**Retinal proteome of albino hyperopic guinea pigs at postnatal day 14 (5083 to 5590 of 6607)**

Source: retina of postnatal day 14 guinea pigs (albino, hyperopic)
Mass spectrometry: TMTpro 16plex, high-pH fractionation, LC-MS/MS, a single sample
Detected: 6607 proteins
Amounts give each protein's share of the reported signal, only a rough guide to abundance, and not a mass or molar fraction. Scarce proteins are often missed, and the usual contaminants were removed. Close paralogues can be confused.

Rank	Gene	Name	Abundance (ppm)
5083	PLEKHM2	Uncharacterized protein	15
5084	KIAA0556	Katanin interacting protein	15
5085	TUSC2	Uncharacterized protein	15
5086	AK6	Adenylate kinase isoenzyme 6	15
5087	ZNF652	Uncharacterized protein	15
5088	TMEM161B	Uncharacterized protein	15
5089	STIM1	SAM domain-containing protein	15
5090	LOC100721425	RP9 pre-mRNA splicing factor	15
5091	Tbcel	Ubiquitin-like domain-containing protein	15
5092	NOL11	NUC205 domain-containing protein	15
5093	Aida	Uncharacterized protein	15
5094	SLC16A7	MFS domain-containing protein	15
5095	INIP	Uncharacterized protein	15
5096	PHF20L1	Uncharacterized protein	15
5097	NFIB	Nuclear factor 1	15
5098	DDX27	Uncharacterized protein	15
5099	Slirp	RRM domain-containing protein	15
5100	ROMO1	Uncharacterized protein	15
5101	HSPA1L	Uncharacterized protein	15
5102	GALT	Galactose-1-phosphate uridylyltransferase	15
5103	GGH	Folate gamma-glutamyl hydrolase	15
5104	SLC25A36	Solute carrier family 25 member 36	15
5105	H0V6Y9	RRM domain-containing protein	15
5106	FBXO28	F-box domain-containing protein	15
5107	UBE2D4	UBIQUITIN_CONJUGAT_2 domain-containing protein	15
5108	BCKDK	Protein-serine/threonine kinase	15
5109	RRP36	Uncharacterized protein	15
5110	LOC100721103	TPR_REGION domain-containing protein	15
5111	LRAT	LRAT domain-containing protein	15
5112	KNOP1	SMAP domain-containing protein	14
5113	AVEN	Uncharacterized protein	14
5114	VCAM1	Uncharacterized protein	14
5115	DCAF17	Uncharacterized protein	14
5116	STARD3NL	MENTAL domain-containing protein	14
5117	DGUOK	Deoxyguanosine kinase	14
5118	HID1	HID1 domain containing	14
5119	PUS7	TRUD domain-containing protein	14
5120	PSD3	Uncharacterized protein	14
5121	SMIM13	Uncharacterized protein	14
5122	LOC100731885	Tubulin alpha chain	14
5123	APOB	Vitellogenin domain-containing protein	14
5124	CAMSAP3	Calmodulin regulated spectrin associated protein family member 3	14
5125	RBP4	Apolipoprotein D	14
5126	CABP4	Uncharacterized protein	14
5127	MAP4K4	Uncharacterized protein	14
5128	CACTIN	Uncharacterized protein	14
5129	LRRC58	Uncharacterized protein	14
5130	CD151	Tetraspanin	14
5131	Zfyve16	FYVE-type domain-containing protein	14
5132	PPP1R11	Uncharacterized protein	14
5133	TMEM68	PlsC domain-containing protein	14
5134	APC	Uncharacterized protein	14
5135	GNA14	Uncharacterized protein	14
5136	LOC100730743	Cadherin domain-containing protein	14
5137	H0W3W3	Lipocln_cytosolic_FA-bd_dom domain-containing protein	14
5138	LTN1	RING-type domain-containing protein	14
5139	MAP4K3	Mitogen-activated protein kinase kinase kinase kinase	14
5140	ACP6	Uncharacterized protein	14
5141	CXXC1	CXXC finger protein 1	14
5142	Znf281	Uncharacterized protein	14
5143	IGF2BP3	Insulin like growth factor 2 mRNA binding protein 3	14
5144	LINGO1	Ig-like domain-containing protein	14
5145	FAM120B	Uncharacterized protein	14
5146	USH1C	Uncharacterized protein	14
5147	FAM120C	Uncharacterized protein	14
5148	Depdc5	DEP domain-containing protein	14
5149	GLB1	Galactosidase beta 1	14
5150	GTPBP10	OBG-type G domain-containing protein	14
5151	MAGT1	Uncharacterized protein	14
5152	FAM118A	SIR2_2 domain-containing protein	14
5153	SFXN2	Sidoreflexin	14
5154	RBMX2	RRM domain-containing protein	14
5155	MYO1D	Uncharacterized protein	14
5156	LPIN2	LNS2 domain-containing protein	14
5157	Cbarp	Uncharacterized protein	14
5158	STX17	t-SNARE coiled-coil homology domain-containing protein	14
5159	MED19	Mediator of RNA polymerase II transcription subunit 19	14
5160	VAMP4	V-SNARE coiled-coil homology domain-containing protein	14
5161	MYOF	Myoferlin	14
5162	Sdhaf1	Uncharacterized protein	14
5163	EBF3	EBF transcription factor 3	14
5164	CPLX1	Uncharacterized protein	14
5165	CBL	Uncharacterized protein	14
5166	MRPL20	Uncharacterized protein	14
5167	LYRM1	Uncharacterized protein	14
5168	ASF1A	Uncharacterized protein	14
5169	RIOK3	Serine/threonine-protein kinase RIO3	14
5170	DIXDC1	Uncharacterized protein	14
5171	RMND5A	Uncharacterized protein	14
5172	KIF7	Kinesin motor domain-containing protein	14
5173	TIMM17B	Mitochondrial import inner membrane translocase subunit TIM17	14
5174	VAMP1	V-SNARE coiled-coil homology domain-containing protein	14
5175	GABRA3	Uncharacterized protein	14
5176	CCDC28B	Uncharacterized protein	14
5177	Asb3	Uncharacterized protein	14
5178	MED10	Mediator of RNA polymerase II transcription subunit 10	14
5179	CD3EAP	DNA-directed RNA polymerase I subunit RPA34	14
5180	NMNAT3	Nicotinamide-nucleotide adenylyltransferase	14
5181	COQ3	Ubiquinone biosynthesis O-methyltransferase, mitochondrial	14
5182	PUM2	PUM-HD domain-containing protein	14
5183	NRIP3	Asp_protease domain-containing protein	14
5184	RAF1	Uncharacterized protein	14
5185	MRPL32	Uncharacterized protein	14
5186	GPRC5B	G_PROTEIN_RECEP_F3_4 domain-containing protein	14
5187	FBXO4	F-box domain-containing protein	14
5188	INTS8	Uncharacterized protein	13
5189	TOR1B	Torsin	13
5190	GAN	BTB domain-containing protein	13
5191	Znf280d	Uncharacterized protein	13
5192	S100A11	Protein S100	13
5193	PHF23	PHD finger protein 23	13
5194	PLCG1	1-phosphatidylinositol 4,5-bisphosphate phosphodiesterase gamma	13
5195	Dusp3	Dual specificity protein phosphatase	13
5196	DGKI	Diacylglycerol kinase	13
5197	AAR2	Uncharacterized protein	13
5198	A0A286XVN6	SOGA family member 3	13
5199	SCN3B	Ig-like domain-containing protein	13
5200	SLC4A8	Anion exchange protein	13
5201	ABCG1	ABC transporter domain-containing protein	13
5202	RNF220	RING-type domain-containing protein	13
5203	A0A286XI65	Oxygen-regulated protein 1	13
5204	TSC22D1	Uncharacterized protein	13
5205	HSPA13	Uncharacterized protein	13
5206	PYCARD	Uncharacterized protein	13
5207	RABAC1	PRA1 family protein	13
5208	EFEMP1	Uncharacterized protein	13
5209	ABCA1	ATP binding cassette subfamily A member 1	13
5210	ZNF292	Uncharacterized protein	13
5211	SMARCD3	SWI/SNF related, matrix associated, actin dependent regulator of chromatin, subfamily d, member 3	13
5212	CDK2	Protein kinase domain-containing protein	13
5213	PTPRJ	Protein tyrosine phosphatase, receptor type J	13
5214	GM2A	ML domain-containing protein	13
5215	LOC111753713	Solute carrier family 35 member A4	13
5216	SAMHD1	Uncharacterized protein	13
5217	POP4	Ribonuclease P protein subunit p29	13
5218	NUDT1	Nudix hydrolase domain-containing protein	13
5219	CBX7	Chromo domain-containing protein	13
5220	PMVK	Phosphomevalonate kinase	13
5221	PHC3	Uncharacterized protein	13
5222	SRR	PALP domain-containing protein	13
5223	ATP9B	Phospholipid-transporting ATPase	13
5224	Neurl4	Uncharacterized protein	13
5225	POT1	Telo_bind domain-containing protein	13
5226	CHRAC1	CBFD_NFYB_HMF domain-containing protein	13
5227	SMG9	Uncharacterized protein	13
5228	ERCC6	Uncharacterized protein	13
5229	TIGAR	Uncharacterized protein	13
5230	VRK3	Protein kinase domain-containing protein	13
5231	BRAP	Uncharacterized protein	13
5232	PHACTR2	Phosphatase and actin regulator	13
5233	Fsbp	Myb_DNA-bind_5 domain-containing protein	13
5234	QTRT2	Queuine tRNA-ribosyltransferase accessory subunit 2	13
5235	FRMD4A	FERM domain-containing protein	13
5236	WDR92	WD_REPEATS_REGION domain-containing protein	13
5237	Q9EQQ1	Beta-2-microglobulin	13
5238	NSMCE1	Uncharacterized protein	13
5239	RPS6KA1	Ribosomal protein S6 kinase	13
5240	OSBPL6	Oxysterol-binding protein	13
5241	GCC1	GRIP domain-containing protein	13
5242	SOX14	HMG box domain-containing protein	13
5243	LOC100728682	Synthesis of cytochrome C oxidase 1	13
5244	Usp32	Uncharacterized protein	13
5245	C7orf50	Chromosome 7 open reading frame 50	13
5246	TRIP4	ASCH domain-containing protein	13
5247	CARD19	Uncharacterized protein	13
5248	RBM33	RRM domain-containing protein	13
5249	SCD5	FA_desaturase domain-containing protein	13
5250	POLG2	HGTP_anticodon domain-containing protein	13
5251	BORCS8	Uncharacterized protein	13
5252	Ggt1	Uncharacterized protein	13
5253	BRMS1L	Uncharacterized protein	13
5254	KLHDC4	Uncharacterized protein	13
5255	SLC41A3	Uncharacterized protein	13
5256	ST5	UDENN domain-containing protein	13
5257	SHISA9	Uncharacterized protein	13
5258	ANO10	Anoctamin	13
5259	R3HCC1	R3H domain-containing protein	13
5260	CYP51A1	Uncharacterized protein	13
5261	SLC20A1	Phosphate transporter	13
5262	KLHDC8B	Uncharacterized protein	13
5263	EDRF1	Uncharacterized protein	13
5264	SLC24A3	Uncharacterized protein	13
5265	SLC9A6	Na_H_Exchanger domain-containing protein	13
5266	NUDT18	Nudix hydrolase domain-containing protein	13
5267	EMSY	ENT domain-containing protein	13
5268	MTPAP	Uncharacterized protein	13
5269	EYA3	Eyes absent homolog	13
5270	SCAMP2	Secretory carrier-associated membrane protein	13
5271	RFC3	Uncharacterized protein	13
5272	ANKRD40	ANK_REP_REGION domain-containing protein	13
5273	SPIN1	Spindlin 1	13
5274	MRPL4	Uncharacterized protein	13
5275	CMIP	Uncharacterized protein	13
5276	SETDB1	Histone-lysine N-methyltransferase	13
5277	Pwp2	Uncharacterized protein	13
5278	DESI2	DUF862 domain-containing protein	13
5279	MTO1	GIDA_assoc domain-containing protein	13
5280	SRXN1	Sulfiredoxin	12
5281	H0VH41	Niban apoptosis regulator 1	12
5282	CDC23	TPR_REGION domain-containing protein	12
5283	FBXL16	Uncharacterized protein	12
5284	CHD7	Uncharacterized protein	12
5285	Dcn	Decorin	12
5286	MRPL43	L51_S25_CI-B8 domain-containing protein	12
5287	ARHGEF2	Uncharacterized protein	12
5288	RPIA	Uncharacterized protein	12
5289	NOA1	CP-type G domain-containing protein	12
5290	CPNE8	Uncharacterized protein	12
5291	BSDC1	BSD domain-containing protein	12
5292	CHD1L	Uncharacterized protein	12
5293	ACAD10	Uncharacterized protein	12
5294	WDR73	Uncharacterized protein	12
5295	UCK1	PRK domain-containing protein	12
5296	INTS5	Uncharacterized protein	12
5297	C2orf76	Uncharacterized protein	12
5298	ELF2	ETS domain-containing protein	12
5299	H0V7Z8	Calpastatin	12
5300	HEATR3	Uncharacterized protein	12
5301	RPF2	Brix domain-containing protein	12
5302	PRCC	Uncharacterized protein	12
5303	A0A286XCG6	Prefoldin subunit 4	12
5304	PARD3	Uncharacterized protein	12
5305	AP1S1	AP complex subunit sigma	12
5306	CEP120	Uncharacterized protein	12
5307	CBX4	Uncharacterized protein	12
5308	UBE2J2	UBIQUITIN_CONJUGAT_2 domain-containing protein	12
5309	DERL2	Derlin	12
5310	Smg8	Uncharacterized protein	12
5311	GLNG	Myoglobin	12
5312	A0A286XN75	Rootletin-like coiled-coil domain-containing protein	12
5313	Usp3	Ubiquitin carboxyl-terminal hydrolase	12
5314	SURF2	Uncharacterized protein	12
5315	HMGCL	Pyruvate carboxyltransferase domain-containing protein	12
5316	UBL7	Uncharacterized protein	12
5317	Cyth2	Uncharacterized protein	12
5318	KIRREL1	Uncharacterized protein	12
5319	SLC17A8	Solute carrier family 17 member 8	12
5320	NSD2	Histone-lysine N-methyltransferase	12
5321	SEC14L1	Uncharacterized protein	12
5322	UBE2G2	UBIQUITIN_CONJUGAT_2 domain-containing protein	12
5323	ASPG	ANK_REP_REGION domain-containing protein	12
5324	Pggt1b	Uncharacterized protein	12
5325	GNE	Epimerase_2 domain-containing protein	12
5326	IFT43	Uncharacterized protein	12
5327	LRRC41	Uncharacterized protein	12
5328	CUNH5orf63	Glutaredoxin-like protein	12
5329	PXYLP1	Uncharacterized protein	12
5330	CORTBP2	Cortactin-binding protein 2	12
5331	MYRIP	RabBD domain-containing protein	12
5332	BAG4	BAG domain-containing protein	12
5333	ABHD4	AB hydrolase-1 domain-containing protein	12
5334	UBTD2	Ubiquitin-like domain-containing protein	12
5335	RNFT2	RING-type domain-containing protein	12
5336	LOC100716887	Haloacid dehalogenase-like hydrolase domain-containing 5	12
5337	DCX	Uncharacterized protein	12
5338	LOC100135519	Peroxisomal bifunctional enzyme	12
5339	RAP2C	Uncharacterized protein	12
5340	MRPL17	Uncharacterized protein	12
5341	FDX1	2Fe-2S ferredoxin-type domain-containing protein	12
5342	Pphln1	Uncharacterized protein	12
5343	PAM	Uncharacterized protein	12
5344	NMRAL1	NmrA domain-containing protein	12
5345	PTPN9	Protein tyrosine phosphatase, non-receptor type 9	12
5346	RAB27A	Uncharacterized protein	12
5347	SSNA1	Uncharacterized protein	12
5348	Rnaseh1	Ribonuclease H1	12
5349	RRP7A	Uncharacterized protein	12
5350	POLR1E	Uncharacterized protein	12
5351	BUD13	Uncharacterized protein	12
5352	TRIP6	Uncharacterized protein	12
5353	FRA10AC1	Uncharacterized protein	12
5354	RPP40	Uncharacterized protein	12
5355	WRB	Guided entry of tail-anchored proteins factor 1	12
5356	H0V4N6	protein-tyrosine-phosphatase	12
5357	THUMPD3	THUMP domain-containing protein	12
5358	ERO1B	Uncharacterized protein	12
5359	C1orf21	Uncharacterized protein	12
5360	SPECC1	Calponin-homology (CH) domain-containing protein	12
5361	TM7SF2	Uncharacterized protein	12
5362	TENM1	Uncharacterized protein	12
5363	TAF11	TAFII28 domain-containing protein	12
5364	CHGA	Chromogranin A	12
5365	MRTO4	Ribosome assembly factor mrt4	12
5366	TP53BP2	Uncharacterized protein	12
5367	GPAT3	PlsC domain-containing protein	12
5368	ACTBL2	Uncharacterized protein	12
5369	FETUB	Uncharacterized protein	12
5370	COMMD6	COMM domain-containing protein	12
5371	PHF10	Uncharacterized protein	11
5372	KALRN	Uncharacterized protein	11
5373	PARL	Rhomboid domain-containing protein	11
5374	WRAP53	WD_REPEATS_REGION domain-containing protein	11
5375	RAI14	ANK_REP_REGION domain-containing protein	11
5376	GSTCD	GST C-terminal domain-containing protein	11
5377	SPATS2L	Uncharacterized protein	11
5378	RPS6KA4	Ribosomal protein S6 kinase	11
5379	CBLN1	C1q domain-containing protein	11
5380	CUL9	Uncharacterized protein	11
5381	SMC6	AAA_23 domain-containing protein	11
5382	FLCN	UDENN FLCN/SMCR8-type domain-containing protein	11
5383	RIC8B	Uncharacterized protein	11
5384	CCDC134	Uncharacterized protein	11
5385	GRIN2A	Uncharacterized protein	11
5386	DES	IF rod domain-containing protein	11
5387	PHACTR4	Phosphatase and actin regulator	11
5388	CDH4	Uncharacterized protein	11
5389	DNA2	DNA replication helicase/nuclease 2	11
5390	ZNHIT1	HIT-type domain-containing protein	11
5391	POLR1C	RPOLD domain-containing protein	11
5392	SH3PXD2B	Uncharacterized protein	11
5393	CASTOR1	Uncharacterized protein	11
5394	MLLT11	WRNPLPNID domain-containing protein	11
5395	PXK	PX domain containing serine/threonine kinase like	11
5396	POLR1A	DNA-directed RNA polymerase subunit	11
5397	PDE7A	Phosphodiesterase	11
5398	PRMT6	Methyltransf_25 domain-containing protein	11
5399	ARHGEF37	Uncharacterized protein	11
5400	NAB1	Uncharacterized protein	11
5401	PWWP2B	PWWP domain-containing protein	11
5402	TMEM115	Uncharacterized protein	11
5403	RARS2	DALR_1 domain-containing protein	11
5404	INTS9	Beta-Casp domain-containing protein	11
5405	CASP9	Uncharacterized protein	11
5406	CACNG2	Voltage-dependent calcium channel gamma-2 subunit	11
5407	PIP4P2	Phosphatidylinositol-4,5-bisphosphate 4-phosphatase	11
5408	ITIH3	Uncharacterized protein	11
5409	RFTN2	Uncharacterized protein	11
5410	TXNDC15	Thioredoxin domain-containing protein	11
5411	RAI1	PHD-type domain-containing protein	11
5412	LOC100718000	Factor VIII intron 22 protein	11
5413	Plpp1	acidPPc domain-containing protein	11
5414	ANO8	Anoctamin	11
5415	ASCC2	CUE domain-containing protein	11
5416	ERGIC2	Uncharacterized protein	11
5417	RNF141	RING-type domain-containing protein	11
5418	CEP135	Uncharacterized protein	11
5419	PGAM2	Phosphoglycerate mutase	11
5420	Ambp	Uncharacterized protein	11
5421	C6orf203	Mitochondrial transcription rescue factor 1	11
5422	MAX	BHLH domain-containing protein	11
5423	GPD1	Glycerol-3-phosphate dehydrogenase	11
5424	ASIC4	Uncharacterized protein	11
5425	C1orf50	Uncharacterized protein	11
5426	Atg9a	Autophagy-related protein 9	11
5427	TMEM87A	Uncharacterized protein	11
5428	Mak16	Protein MAK16 homolog	11
5429	DTNBP1	Uncharacterized protein	11
5430	LOC100723477	Ribosome assembly protein METTL17, mitochondrial	11
5431	CTDNEP1	FCP1 homology domain-containing protein	11
5432	FBLN1	Fibulin-1	11
5433	Prrt2	Uncharacterized protein	11
5434	TELO2	Telomere_reg-2 domain-containing protein	11
5435	ARMC10	Arm_2 domain-containing protein	11
5436	Arl6ip4	Uncharacterized protein	11
5437	CPQ	Peptidase_M28 domain-containing protein	11
5438	CCPG1	Uncharacterized protein	11
5439	NAGLU	Uncharacterized protein	11
5440	SMG5	PINc domain-containing protein	11
5441	SPATA2	Uncharacterized protein	11
5442	FAT1	FAT atypical cadherin 1	11
5443	ACOX3	Acyl-coenzyme A oxidase	11
5444	LOC100715229	N-acetyltransferase domain-containing protein	11
5445	UEVLD	UEV domain-containing protein	11
5446	ELMSAN1	Mitotic deacetylase associated SANT domain protein	11
5447	NIFK	RRM domain-containing protein	11
5448	GOLIM4	Uncharacterized protein	11
5449	Mtg1	Mitochondrial GTPase 1	11
5450	A0A286XGZ9	FH2 domain-containing protein	11
5451	TACO1	Uncharacterized protein	11
5452	SCOC	Uncharacterized protein	11
5453	FTSJ3	pre-rRNA processing protein FTSJ3	11
5454	Ttyh3	Protein tweety homolog	10
5455	RNASEH2A	Ribonuclease	10
5456	MRPL49	Uncharacterized protein	10
5457	RYR2	Ryanodine receptor 2	10
5458	TIMMDC1	Uncharacterized protein	10
5459	Slc33a1	Uncharacterized protein	10
5460	ANXA3	Annexin	10
5461	LXN	Uncharacterized protein	10
5462	KCNJ6	Uncharacterized protein	10
5463	TSC22D4	Uncharacterized protein	10
5464	NOP10	Uncharacterized protein	10
5465	AFMID	Kynurenine formamidase	10
5466	MRAS	Uncharacterized protein	10
5467	YJU2	YJU2 splicing factor homolog	10
5468	CACNG3	Uncharacterized protein	10
5469	H0VS04	Hist_deacetyl domain-containing protein	10
5470	PTPN4	Tyrosine-protein phosphatase non-receptor type	10
5471	COBL	Uncharacterized protein	10
5472	PKIG	cAMP-dependent protein kinase inhibitor	10
5473	MTFP1	Uncharacterized protein	10
5474	Cfi	Uncharacterized protein	10
5475	DBP	D-box binding PAR bZIP transcription factor	10
5476	XPNPEP3	AMP_N domain-containing protein	10
5477	WDR20	WD_REPEATS_REGION domain-containing protein	10
5478	BBX	HMG box domain-containing protein	10
5479	C7orf25	Uncharacterized protein	10
5480	LRRC8A	Pannexin_like domain-containing protein	10
5481	SS18L1	Uncharacterized protein	10
5482	SYNE3	KASH domain-containing protein	10
5483	MRPS16	Uncharacterized protein	10
5484	AIFM2	Pyr_redox_2 domain-containing protein	10
5485	FGGY	Uncharacterized protein	10
5486	WDR41	Uncharacterized protein	10
5487	IQSEC2	SEC7 domain-containing protein	10
5488	SLC39A12	ZIP4_domain domain-containing protein	10
5489	LARP4	HTH La-type RNA-binding domain-containing protein	10
5490	SEPT10	Septin-type G domain-containing protein	10
5491	ATG12	Ubiquitin-like protein ATG12	10
5492	FAM171A2	Uncharacterized protein	10
5493	MZT1	Uncharacterized protein	10
5494	AMIGO2	Ig-like domain-containing protein	10
5495	RABIF	RAB interacting factor	10
5496	RANBP10	Uncharacterized protein	10
5497	CAMKK2	Protein kinase domain-containing protein	10
5498	AIG1	Androgen induced 1	9.9
5499	ISG20L2	Exonuclease domain-containing protein	9.9
5500	FGFR1OP2	Uncharacterized protein	9.9
5501	Lrrfip1	Uncharacterized protein	9.9
5502	ZNF516	Uncharacterized protein	9.9
5503	TOE1	C3H1-type domain-containing protein	9.9
5504	TUBG2	Tubulin gamma chain	9.9
5505	AKAP6	Uncharacterized protein	9.9
5506	CCDC92	CCDC92 domain-containing protein	9.9
5507	UBL3	Ubiquitin-like protein	9.9
5508	HSPG2	Uncharacterized protein	9.9
5509	ZNF687	Uncharacterized protein	9.8
5510	Cacnb2	SH3 domain-containing protein	9.8
5511	MED12	Med12 domain-containing protein	9.8
5512	ENTPD4	Uncharacterized protein	9.8
5513	PRKAG2	Uncharacterized protein	9.8
5514	PRUNE2	CRAL-TRIO domain-containing protein	9.8
5515	FGG	Fibrinogen C-terminal domain-containing protein	9.8
5516	TATDN3	Uncharacterized protein	9.8
5517	MRPL44	RNase III domain-containing protein	9.8
5518	CARTPT	Uncharacterized protein	9.7
5519	KAT8	Histone acetyltransferase	9.7
5520	PARP10	Poly [ADP-ribose] polymerase	9.7
5521	NUDT13	Nudix hydrolase domain-containing protein	9.7
5522	BMS1	Bms1-type G domain-containing protein	9.7
5523	FRRS1L	DOMON domain-containing protein	9.7
5524	TADA3	Uncharacterized protein	9.7
5525	CD200	Uncharacterized protein	9.7
5526	PLEKHG1	Uncharacterized protein	9.6
5527	MIGA2	Uncharacterized protein	9.6
5528	TRMT10A	SAM-dependent MTase TRM10-type domain-containing protein	9.6
5529	KBTBD2	BTB domain-containing protein	9.6
5530	Fig4	SAC domain-containing protein	9.6
5531	POLR3B	DNA-directed RNA polymerase subunit beta	9.6
5532	DNAJC1	Uncharacterized protein	9.6
5533	PDIA5	Uncharacterized protein	9.6
5534	FOXRED1	DAO domain-containing protein	9.6
5535	PHF1	PHD-type domain-containing protein	9.6
5536	NCBP2-AS2	NCBP2 antisense 2 (head to head)	9.6
5537	MSL1	PEHE domain-containing protein	9.6
5538	DGKH	Diacylglycerol kinase	9.6
5539	LOC100725824	HATPase_c domain-containing protein	9.6
5540	MED23	Uncharacterized protein	9.6
5541	DGKA	Diacylglycerol kinase	9.5
5542	SEC61A2	Sec61 translocon alpha 2 subunit	9.5
5543	A0A286Y126	Guanine nucleotide-binding protein subunit gamma	9.5
5544	ALG6	Alpha-1,3-glucosyltransferase	9.5
5545	CDKN2C	ANK_REP_REGION domain-containing protein	9.5
5546	CDK7	Protein kinase domain-containing protein	9.5
5547	COQ6	Ubiquinone biosynthesis monooxygenase COQ6, mitochondrial	9.5
5548	KDM2B	Uncharacterized protein	9.5
5549	ARID3B	Uncharacterized protein	9.5
5550	SGF29	SGF29 C-terminal domain-containing protein	9.5
5551	TTC9C	TPR_REGION domain-containing protein	9.5
5552	ZNF346	C2H2-type domain-containing protein	9.5
5553	GRAMD4	GRAM domain-containing protein	9.4
5554	SV2C	MFS domain-containing protein	9.4
5555	SMOC1	Uncharacterized protein	9.4
5556	RRP15	Uncharacterized protein	9.4
5557	TMEM126B	Uncharacterized protein	9.4
5558	ATP11B	Phospholipid-transporting ATPase	9.4
5559	FKBPL	TPR_REGION domain-containing protein	9.4
5560	ARFRP1	Uncharacterized protein	9.4
5561	Cabp1	Uncharacterized protein	9.3
5562	TUT7	Uncharacterized protein	9.3
5563	NEUROD1	Neurogenic differentiation factor	9.3
5564	C7orf26	Integrator complex subunit 15	9.3
5565	RANBP9	Uncharacterized protein	9.3
5566	C1orf174	Uncharacterized protein	9.3
5567	ARL14EP	ARF7EP_C domain-containing protein	9.3
5568	FLRT3	Fibronectin type-III domain-containing protein	9.3
5569	POLL	DNA polymerase	9.3
5570	SLC6A13	Transporter	9.2
5571	TEX10	Ipi1_N domain-containing protein	9.2
5572	CUTC	CutC copper transporter	9.2
5573	SPATA5	ATPase family gene 2 protein homolog A	9.2
5574	CREBBP	Uncharacterized protein	9.2
5575	NBEAL1	Neurobeachin like 1	9.2
5576	HSPB6	SHSP domain-containing protein	9.2
5577	DCAF13	WD_REPEATS_REGION domain-containing protein	9.2
5578	ALKBH6	Fe2OG dioxygenase domain-containing protein	9.2
5579	CGREF1	Uncharacterized protein	9.2
5580	GALNT7	Polypeptide N-acetylgalactosaminyltransferase	9.1
5581	Rilpl1	RH2 domain-containing protein	9.1
5582	TANGO6	Transport and golgi organization 6 homolog	9.1
5583	TRMT11	UPF0020 domain-containing protein	9.1
5584	IFGGD2	Interferon-gamma-inducible GTPase IFGGD2 protein	9.1
5585	ENPP2	Ectonucleotide pyrophosphatase/phosphodiesterase 2	9.1
5586	RYBP	RanBP2-type domain-containing protein	9.1
5587	H0VC35	Spectrin repeat containing nuclear envelope protein 1	9.1
5588	Fth1	Ferritin	9.1
5589	MBLAC1	Lactamase_B domain-containing protein	9.1
5590	DPP10	Dipeptidyl peptidase like 10	9.1